Pseudomonas aeruginosa Pyrroloquinoline quinone biosynthesis protein PqqE (PA14_06580)

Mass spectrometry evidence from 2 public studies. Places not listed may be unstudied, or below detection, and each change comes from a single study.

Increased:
Pseudomonas aeruginosa UCBPP-PA14 cells in MOPS minimal medium | transition to carbon starvation (immediately after switch) vs 48 h nitrogen starvation | 2.3× (n=4)

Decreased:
Pseudomonas aeruginosa PA14 liquid cultures | 3 h vs 1 h of growth | 1.6× (n=4)
Pseudomonas aeruginosa PA14 liquid cultures | 10 h vs 1 h of growth | 2× (n=4)